## Membrane proteins of the thermophilic ammonia-oxidizing archaeon Nitrosocaldus cavascurensis separated by blue native PAGE (1 to 129 of 258)

Nitrosocaldus cavascurensis is a thermophilic archaeon that gains energy by oxidizing ammonia. The first step of that oxidation is carried out by ammonia monooxygenase (AMO), a copper-dependent complex embedded in the membrane. Cells were grown in a bioreactor at 68 °C on ammonium, and their membranes were collected by ultracentrifugation and solubilised with the mild detergent n-dodecyl-β-D-maltoside. Native complexes were separated on a blue native gel, and selected bands were cut out and identified by mass spectrometry, with counts summed over all bands.

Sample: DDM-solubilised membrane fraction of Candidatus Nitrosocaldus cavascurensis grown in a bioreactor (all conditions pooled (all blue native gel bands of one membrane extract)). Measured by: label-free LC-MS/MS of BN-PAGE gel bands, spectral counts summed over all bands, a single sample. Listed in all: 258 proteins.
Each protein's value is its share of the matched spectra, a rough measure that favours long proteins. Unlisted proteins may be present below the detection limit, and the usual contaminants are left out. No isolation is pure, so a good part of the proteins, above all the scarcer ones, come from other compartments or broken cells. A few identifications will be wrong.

Gene name	Description	Abundance (%)
NCAV_0187	Putative Surface associated S-layer protein	26
NCAV_0415	YNCE-like beta-propeller domain-containing protein	6.5
amoB	Ammonia monooxygenase subunit B	4.3
NCAV_0776	Peptide/opine/nickel ABC uptake transporter, substrate-binding protein	3.8
NCAV_0189	Putative subtilase family protein	2.8
NCAV_1162	Uncharacterized protein	2.7
NCAV_0488	Uncharacterized protein	2.5
NCAV_1576	Putative Copper resistance D domain protein	2.3
NCAV_0491	Uncharacterized protein	2.1
NCAV_0070	A-type ATP synthase subunit I	2
NCAV_1076	DUF1512 domain-containing protein	1.7
NCAV_1181	Uncharacterized protein	1.7
NCAV_1579	Uncharacterized protein	1.6
NCAV_0018	Phosphate/phosphite/phosphonate ABC transporter, periplasmic binding protein	1.6
NCAV_1344	Putative adhesin	1.4
NCAV_1577	Putative S-layer domain protein	1.4
NCAV_1715	Cell division cycle protein 48 homolog AF_1297	1.3
ths	Thermosome subunit	1.3
NCAV_1581	Peptidase	1.2
NCAV_0122	Uncharacterized protein	1.1
NCAV_0486	PDGLE domain-containing protein	1.1
hppA	K(+)-insensitive pyrophosphate-energized proton pump	1.1
NCAV_1650	Cupredoxin	0.96
NCAV_1290	Uncharacterized protein	0.81
NCAV_1138	DUF350 domain-containing protein	0.75
NCAV_0243	Putative membrane protein	0.73
amoC	Ammonia monooxygenase/methane monooxygenase, subunit C	0.73
nuoD	NADH-quinone oxidoreductase subunit D	0.7
NCAV_0569	Exosortase/archaeosortase family protein	0.65
atpE	V-type proton ATPase subunit E	0.64
coxA	Cytochrome c oxidase polypeptide 1	0.64
NCAV_1309	Protein-disulfide isomerase	0.64
NCAV_0134	Uncharacterized protein	0.61
NCAV_1626	CARDB domain-containing protein	0.6
NCAV_0071	Archaeal/vacuolar-type H+-ATPase subunit C	0.51
NCAV_1102	Uncharacterized protein	0.51
secY	Protein translocase subunit SecY	0.51
petB	Putative cytochrome b/b6	0.51
NCAV_0306	EfeO-type cupredoxin-like domain-containing protein	0.5
nuoL	NADH-quinone oxidoreductase subunit L	0.5
NCAV_1584	Blue (Type 1) copper domain protein	0.47
NCAV_0726	Fe-S oxidoreductase	0.44
NCAV_1625	ABC efflux transporter, FtsX-domain permease protein	0.44
NCAV_1497	PEFG-CTERM sorting domain-containing protein	0.42
dnaK	Chaperone protein DnaK	0.42
NCAV_1319	DUF432 domain-containing protein	0.41
NCAV_1599	PEFG-CTERM sorting domain-containing protein	0.39
albA	DNA/RNA-binding protein Alba	0.39
NCAV_0011	ABC-1 domain-containing protein	0.34
nuoI	NADH-quinone oxidoreductase subunit I	0.3
fixC	Putative electron-transfer flavoprotein /FAD-dependent / fixCX-like protein	0.28
NCAV_1207	ABC-type nitrate/sulfonate/bicarbonate transport system, periplasmic component	0.28
ctaB	Protoheme IX farnesyltransferase	0.28
NCAV_0407	TPR repeat protein	0.27
NCAV_0031	Putative peptidase M50	0.27
NCAV_1498	Fe-S oxidoreductase	0.24
NCAV_0607	Uncharacterized protein	0.23
NCAV_1343	Putative prepilin peptidase	0.23
NCAV_0265	NADH-quinone oxidoreductase subunit B	0.23
NCAV_0605	Glucose/Sorbosone dehydrogenase domain-containing protein	0.22
NCAV_0774	DUF2070 domain-containing protein	0.22
NCAV_1580	Uncharacterized protein	0.21
NCAV_0498	Putative Cation:Proton Antiporter-2 (CPA2) Family protein	0.21
NCAV_1218	Polymerase nucleotidyl transferase domain-containing protein	0.21
NCAV_1122	Hsp20/alpha crystallin family protein	0.2
NCAV_0347	Glycosyl transferase	0.2
NCAV_0292	Signal peptidase I	0.18
NCAV_1275	ABC transporter ATP-binding protein	0.18
NCAV_0927	DUF373 family protein	0.18
NCAV_1083	2-alkenal reductase	0.18
NCAV_1764	Late embryogenesis abundant protein LEA-2 subgroup domain-containing protein	0.17
NCAV_1536	Phasin family protein	0.16
NCAV_1567	ABC-type dipeptide/oligopeptide/nickel transport system, permease component	0.16
uppS	Tritrans,polycis-undecaprenyl-diphosphate synthase (geranylgeranyl-diphosphate specific)	0.16
copA	Copper-exporting P-type ATPase	0.15
sdhB	succinate dehydrogenase	0.15
NCAV_0169	Quinoprotein glucose dehydrogenase	0.15
NCAV_0720	Vacuolar iron transporter family protein	0.14
frdA	Fumarate reductase flavoprotein subunit	0.13
secG	Preprotein translocase subunit SecG	0.13
NCAV_1276	Putative radical SAM domain protein	0.12
NCAV_0296	Site-2 protease family protein	0.12
NCAV_1245	Uncharacterized protein	0.12
NCAV_1320	Small-conductance mechanosensitive ion channel MscS	0.12
NCAV_0090	SHSP domain-containing protein	0.11
NCAV_1336	Uncharacterized protein	0.11
dnaG	DNA primase DnaG	0.11
NCAV_1739	Uncharacterized protein	0.11
NCAV_1566	ABC-type dipeptide/oligopeptide/nickel transport system, permease component	0.11
NCAV_1206	ABC-type nitrate/sulfonate/bicarbonate transport system, ATPase component	0.11
NCAV_0884	Neurotransmitter-gated ion-channel ligand-binding domain-containing protein	0.1
NCAV_1082	Putative glycosyltransferase family 2	0.099
NCAV_1548	Protein translocase subunit SecE	0.096
NCAV_0610	DUF1616 domain-containing protein	0.094
glnB	Nitrogen regulatory protein P-II	0.091
NCAV_0861	Putative radical SAM domain protein	0.089
NCAV_1734	7,8-dihydro-6-hydroxymethylpterin dimethyltransferase	0.089
NCAV_0188	Putative Surface associated S-layer protein	0.089
NCAV_1557	Subtilase family protein (Modular protein)	0.088
phaC	Poly(3-hydroxyalkanoate) polymerase subunit PhaC	0.086
NCAV_1655	Putative Amino acid transporter, APC family	0.086
atpA	A-type ATP synthase subunit A	0.086
NCAV_0266	NADH dehydrogenase	0.086
NCAV_1225	C2H2-type domain-containing protein	0.082
NCAV_0062	Late embryogenesis abundant protein LEA-2 subgroup domain-containing protein	0.08
sphX	ABC-type phosphate transport system, periplasmic component	0.08
NCAV_1447	Uncharacterized protein	0.078
NCAV_0475	Uncharacterized protein	0.077
NCAV_0068	Uncharacterized protein	0.077
htpX	Protease HtpX homolog	0.074
NCAV_0976	Uncharacterized protein	0.069
NCAV_1017	ATP-binding protein	0.066
NCAV_0096	Uncharacterized protein	0.066
NCAV_0538	Regulatory protein, ArsR	0.063
NCAV_1504	Putative transcriptional regulator PadR-like family protein	0.063
NCAV_1627	Uncharacterized ABC transporter ATP-binding protein TM_0352	0.063
rpl10p	Large ribosomal subunit protein uL10	0.061
NCAV_1438	Putative nuclease	0.061
NCAV_1485	Uncharacterized protein	0.061
NCAV_0539	Uncharacterized protein	0.06
NCAV_0833	Blue (type 1) copper domain-containing protein	0.06
phbC	Poly(R)-hydroxyalkanoic acid synthase	0.06
psmA	Proteasome subunit alpha	0.06
lysY	Putative	0.06
NCAV_1500	Zinc-ribbon domain-containing protein	0.058
NCAV_0041	Small heat shock protein HSP20	0.058
NCAV_1238	Putative CorA-like transport protein	0.055
NCAV_0102	Putative glycosyltransferase	0.055
NCAV_0577	Glycosyl transferase, group 1	0.053

A putative S-layer protein dominates, which fits the dense surface layer that coats many archaea and sits against the membrane. Ammonia monooxygenase subunits AmoB and AmoC rank high, along with NCAV_0488 and NCAV_0486, which are the proposed additional subunits AmoY and AmoZ. Several cupredoxins and blue copper proteins, the A-type ATP synthase, respiratory NADH-quinone oxidoreductase and cytochrome oxidase subunits are also present; only chosen gel bands were analysed, so the ranking partly reflects which complexes were sampled.